**RPL10 (Large ribosomal subunit protein uL16), Sus scrofa**

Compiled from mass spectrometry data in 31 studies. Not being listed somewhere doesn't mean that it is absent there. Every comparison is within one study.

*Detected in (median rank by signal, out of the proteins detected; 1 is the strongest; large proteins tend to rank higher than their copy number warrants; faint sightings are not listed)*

- muscle satellite cells — rank 70 of 2700 (1 study)
- pancreas — rank 170 of 6500 (2 studies, 120 to 220)
- pancreatic ductal organoids — rank 270 of 8300 (1 study)
- cecum — rank 260 of 3500 (1 study)
- IPEC-J2 cells (Sus scrofa with Salmonella enterica) — rank 220 of 2100 (1 study)
- proximal colon — rank 290 of 3500 (1 study)
- stomach pylorus — rank 290 of 3000 (1 study)
- IPEC-J2 cells — rank 340 of 2000 (1 study)
- pituitary gland — rank 600 of 6400 (1 study)
- distal colon — rank 430 of 3200 (1 study)
- liver — rank 480 of 3700 (2 studies, 460 to 490)
- stomach fundus — rank 390 of 2400 (1 study)
- ileum — rank 490 of 3300 (1 study)
- articular cartilage — rank 200 of 520 (1 study)
- jejunum — rank 540 of 3500 (1 study)
- duodenum — rank 580 of 3500 (1 study)
- skeletal muscle — rank 490 of 2100 (3 studies, 410 to 960)
- skeletal muscle (thigh) — rank 470 of 1700 (1 study)
- granulosa cells — rank 730 of 3700 (2 studies, 720 to 740)
- airway leukocytes — rank 650 of 2400 (1 study)
- skeletal muscle (upper arm) — rank 540 of 1600 (1 study)
- lung — rank 970 of 4200 (2 studies, 400 to 1500)
- vocal fold — rank 610 of 1600 (1 study)
- triceps brachii muscle — rank 530 of 950 (1 study)
- breast — rank 840 of 2200 (1 study)
- biceps femoris muscle — rank 540 of 910 (1 study)
- kidney — rank 1100 of 3300 (1 study)
- endometrium — rank 1400 of 5100 (1 study)
- anterior pituitary cells — rank 1600 of 6400 (1 study)
- adenohypophysis — rank 1000 of 2600 (1 study)
- caudate nucleus — rank 1400 of 5100 (1 study)
- lung upper lobe — rank 1100 of 2900 (1 study)
- lung — rank 1400 of 4600 (1 study)
- liver — rank 840 of 1500 (1 study)
- small intestine submucosa — rank 840 of 1300 (1 study)
- lung lower lobe — rank 1400 of 3200 (1 study)
- heart — rank 1200 of 2000 (2 studies, 760 to 1500)
- artery — rank 1200 of 2100 (1 study)
- heart left ventricle — rank 1600 of 3500 (1 study)
- cerebral cortex — rank 2200 of 4600 (1 study)

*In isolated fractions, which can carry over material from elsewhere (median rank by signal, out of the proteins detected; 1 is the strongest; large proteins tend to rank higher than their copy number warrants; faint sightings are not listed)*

- liver, microsomes — rank 290 of 1600 (1 study)
- gastric parietal cells, tubulovesicles — rank 570 of 2400 (1 study)
- gastric parietal cells, stimulation-associated vesicles — rank 620 of 2400 (1 study)

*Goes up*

- liver microsomes of Göttingen minipigs | postnatal day 7 vs adult | 1.7× (n=4)
- liver microsomes of Göttingen minipigs | postnatal day 3 vs adult | 2.5× (n=4)
- liver microsomes of Göttingen minipigs | postnatal day 1 vs adult | 2.8× (n=4)
- liver microsomes of Göttingen minipigs | gestational day 108 vs adult | 2.5× (n=4)